Ribosome biogenesis protein WDR12 (WDR12) in Cavia porcellus

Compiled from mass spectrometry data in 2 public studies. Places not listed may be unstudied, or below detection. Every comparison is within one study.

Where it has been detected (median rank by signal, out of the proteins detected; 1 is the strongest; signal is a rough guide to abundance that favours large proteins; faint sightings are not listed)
• retina; #1100 of 6600 (1 study)
• sclera; #2400 of 6100 (1 study)
• choroid; #3200 of 6700 (1 study)

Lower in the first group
• aortic constriction plus isoproterenol heart failure vs sham control [left ventricle free wall of guinea pig hearts]: 1.4-fold (n=4)